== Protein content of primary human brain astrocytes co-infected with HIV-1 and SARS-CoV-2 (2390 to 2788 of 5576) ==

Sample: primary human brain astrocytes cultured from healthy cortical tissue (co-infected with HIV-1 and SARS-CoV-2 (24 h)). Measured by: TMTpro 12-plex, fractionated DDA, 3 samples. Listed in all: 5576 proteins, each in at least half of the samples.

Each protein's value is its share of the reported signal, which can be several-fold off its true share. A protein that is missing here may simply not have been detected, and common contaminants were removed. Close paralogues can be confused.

rank	gene_name	abundance (ppm)
2390	FAM234A	55
2391	KIRREL1	55
2392	SEC16A	55
2393	NEU1	55
2394	GLUL	55
2395	EMC2	55
2396	ZC3H13	55
2397	KIF2A	55
2398	UXS1	54
2399	FYN	54
2400	LARS2	54
2401	YTHDC1	54
2402	COPZ1	54
2403	FRYL	54
2404	AFDN	54
2405	PPID	54
2406	NDUFB7	54
2407	TARS2	54
2408	STX18	54
2409	LSM12	54
2410	SUPV3L1	54
2411	AEBP1	54
2412	VMA12	54
2413	SMARCA1	54
2414	CFL2	54
2415	AIP	54
2416	SF3B5	54
2417	CD2BP2	54
2418	TWF2	54
2419	CCDC127	54
2420	HACD2	53
2421	ECHDC1	53
2422	RAB27A	53
2423	GOSR2	53
2424	PTK2	53
2425	SOAT1	53
2426	FIP1L1	53
2427	BLVRB	53
2428	STAT3	53
2429	NDUFAF1	53
2430	CHST14	53
2431	EXOC3	53
2432	TUBB2A	53
2433	AMPD2	53
2434	CD109	53
2435	MRPS30	53
2436	TMCO1	53
2437	CPNE1	53
2438	OPA3	53
2439	RFC4	53
2440	MMP2	53
2441	SPATA20	53
2442	RNF20	53
2443	NDUFS4	52
2444	UBR5	52
2445	RNF213	52
2446	BOP1	52
2447	SMNDC1	52
2448	ACADS	52
2449	NUTF2	52
2450	NUP58	52
2451	NMT1	52
2452	AUP1	52
2453	AHSA1	52
2454	IPO9	52
2455	VMP1	52
2456	EXT2	52
2457	NFU1	52
2458	MAPT	52
2459	LTBP2	52
2460	STAM	52
2461	USP47	52
2462	PPIL4	52
2463	ISY1	52
2464	ABCD1	52
2465	POLR1C	52
2466	AQR	52
2467	ZMYND8	52
2468	MYO18A	52
2469	NT5C3A	52
2470	GIGYF2	51
2471	PPIH	51
2472	CD46	51
2473	ALG9	51
2474	VRK1	51
2475	PIGK	51
2476	PRKAA1	51
2477	GALNT5	51
2478	SKP1	51
2479	TBCA	51
2480	CIAPIN1	51
2481	HECTD1	51
2482	MRPS18A	51
2483	FABP5	51
2484	IAH1	51
2485	AKAP13	51
2486	NRM	51
2487	SF3B4	51
2488	BAIAP2	51
2489	NAGK	51
2490	CUL1	51
2491	YIPF5	51
2492	SP100	51
2493	NUDT19	51
2494	CPSF2	51
2495	CLASP1	50
2496	PRORP	50
2497	PLIN2	50
2498	AGPAT5	50
2499	EXD2	50
2500	KIDINS220	50
2501	DES	50
2502	LARP4B	50
2503	WDR5	50
2504	MPDZ	50
2505	AKAP9	50
2506	LYRM4	50
2507	ME3	50
2508	SLC35F6	50
2509	TSPAN3	50
2510	SMIM15	50
2511	MAP2K2	50
2512	BRI3BP	50
2513	CETN2	50
2514	ATL1	50
2515	ACP1	50
2516	HCCS	50
2517	HAGH	50
2518	NCBP3	50
2519	CSTB	50
2520	MOV10	50
2521	LOXL4	50
2522	AGFG1	50
2523	WDR75	50
2524	EXOC1	50
2525	MICALL1	50
2526	LSM7	50
2527	CAP2	49
2528	GLYR1	49
2529	ATXN10	49
2530	SEPTIN5	49
2531	FDX1	49
2532	RCL1	49
2533	CPQ	49
2534	MAN1A1	49
2535	METTL3	49
2536	AGA	49
2537	RAP1GDS1	49
2538	CDC16	49
2539	HSPA4L	49
2540	PAFAH1B3	49
2541	ABCC4	49
2542	HINT2	49
2543	DHX36	49
2544	DHTKD1	49
2545	STRN	49
2546	DHODH	49
2547	DDB2	49
2548	SUOX	49
2549	BCKDK	49
2550	PPHLN1	49
2551	MAPK3	48
2552	SKIC3	48
2553	LDAH	48
2554	EFNB1	48
2555	GTF3C4	48
2556	GPT2	48
2557	TMA7	48
2558	EIF2A	48
2559	PVR	48
2560	COPG2	48
2561	POLR1E	48
2562	LRRC8A	48
2563	SSR3	48
2564	CREB1	48
2565	UTP14A	48
2566	ROCK1	48
2567	EML1	48
2568	CHAMP1	48
2569	TSPAN9	48
2570	SPG7	48
2571	CHPF2	48
2572	TRIM32	48
2573	KPNA3	48
2574	ZC3H15	48
2575	PDLIM2	47
2576	RRP1	47
2577	TRMT6	47
2578	RAB8A	47
2579	HMOX1	47
2580	IRF2BPL	47
2581	GRWD1	47
2582	TMLHE	47
2583	BASP1	47
2584	FLAD1	47
2585	CCS	47
2586	MOXD1	47
2587	BCL10	47
2588	MSH2	47
2589	RPRD1B	47
2590	CYFIP1	47
2591	MAVS	47
2592	FDPS	47
2593	THOC5	47
2594	BRIX1	47
2595	GTF2E1	47
2596	GPAA1	47
2597	RAD21	47
2598	NUDCD1	47
2599	RPS6KA3	47
2600	SLIT3	47
2601	RBMXL1	47
2602	CCL2	47
2603	NDUFA11	46
2604	EML4	46
2605	RUFY1	46
2606	SRPK1	46
2607	UNC45A	46
2608	SNX4	46
2609	CSTF2	46
2610	PSMD10	46
2611	CCDC178	46
2612	PADI2	46
2613	ABAT	46
2614	SOX2	46
2615	ITGA1	46
2616	CARHSP1	46
2617	DTX3L	46
2618	SSU72	46
2619	TASOR	46
2620	DPYSL4	46
2621	SYVN1	46
2622	COA3	46
2623	PFDN2	46
2624	SLC44A1	46
2625	CLPTM1L	46
2626	UQCR10	46
2627	MYG1	46
2628	CYBC1	46
2629	SLC12A2	46
2630	LARP4	46
2631	CXCL8	45
2632	STX8	45
2633	CPNE2	45
2634	AP2S1	45
2635	TRAM2	45
2636	SMARCA2	45
2637	BRD2	45
2638	SPTLC2	45
2639	ALG5	45
2640	NOL9	45
2641	NRBP1	45
2642	GDAP1	45
2643	BCS1L	45
2644	PTBP3	45
2645	UBL5	45
2646	CC2D1A	45
2647	SUMO2	45
2648	VPS25	45
2649	CAV2	45
2650	RTF1	45
2651	SLC30A1	45
2652	CEBPB	45
2653	DHCR24	45
2654	SLC25A22	45
2655	CDV3	45
2656	FAM98A	45
2657	STAG2	45
2658	BPGM	44
2659	NKRF	44
2660	MFN1	44
2661	SUMO4	44
2662	TEX264	44
2663	DDX56	44
2664	SPATS2	44
2665	RAB24	44
2666	RANBP3	44
2667	EXOSC1	44
2668	MGST2	44
2669	CRNKL1	44
2670	NXN	44
2671	NUP188	44
2672	PPP4R3A	44
2673	PPP3CA	44
2674	MX2	44
2675	EFR3A	44
2676	PPP4R2	44
2677	ACTBL2	44
2678	DCUN1D1	44
2679	RBM42	44
2680	F3	44
2681	ERGIC2	43
2682	NEFM	43
2683	ADPRS	43
2684	S100A9	43
2685	ERG28	43
2686	NECAP2	43
2687	NT5C	43
2688	CD82	43
2689	STAT2	43
2690	PEA15	43
2691	CZIB	43
2692	ARFGAP3	43
2693	XRN1	43
2694	CRIP1	43
2695	TBCD	43
2696	PHIP	43
2697	HEBP2	43
2698	RINT1	43
2699	YIPF4	43
2700	MRRF	43
2701	EHHADH	43
2702	GOLT1B	43
2703	VPS18	43
2704	TNPO3	43
2705	PGM2L1	43
2706	SRPK2	43
2707	MPC2	43
2708	MRPL27	43
2709	CD55	43
2710	SPNS1	43
2711	CCDC50	42
2712	MRPS25	42
2713	PFAS	42
2714	BMS1	42
2715	ELOA	42
2716	MRPL22	42
2717	HOOK3	42
2718	GDE1	42
2719	RBM22	42
2720	AHCYL1	42
2721	SAA1	42
2722	DFFA	42
2723	MAD2L1	42
2724	ADA	42
2725	PARN	42
2726	RRAGA	42
2727	SMARCD2	42
2728	RBFOX2	42
2729	RTCA	42
2730	RSPRY1	42
2731	MT-ATP6	42
2732	DIDO1	42
2733	NDUFAF7	42
2734	SPAG9	42
2735	TUBA1C	42
2736	PRSS23	42
2737	RBMS1	42
2738	SNCA	42
2739	CRKL	42
2740	VPS13A	42
2741	THOC3	42
2742	SMC2	42
2743	SLC26A2	42
2744	TXNRD2	42
2745	ADSL	42
2746	EXOC2	42
2747	ARG1	42
2748	GTF3C1	42
2749	AAAS	41
2750	CHPF	41
2751	FCGRT	41
2752	LOXL3	41
2753	NEDD8	41
2754	GNPAT	41
2755	MGRN1	41
2756	ATP5MF	41
2757	TUBG1	41
2758	SLC7A1	41
2759	PTPN2	41
2760	ANTXR1	41
2761	EEF1A2	41
2762	BTN2A1	41
2763	ZFP36L1	41
2764	MAP1LC3A	41
2765	KDM3B	41
2766	CELF1	41
2767	BCAS2	41
2768	INTS13	41
2769	PAPSS2	41
2770	SPRYD7	41
2771	TMED1	40
2772	SPR	40
2773	SNX9	40
2774	GPR107	40
2775	MTRES1	40
2776	IDS	40
2777	LEO1	40
2778	KIAA0319L	40
2779	UBFD1	40
2780	RAB4A	40
2781	MTOR	40
2782	ALDOC	40
2783	DDX39A	40
2784	SORBS1	40
2785	MRPL2	40
2786	RBX1	40
2787	ERMP1	40
2788	MRPL47	40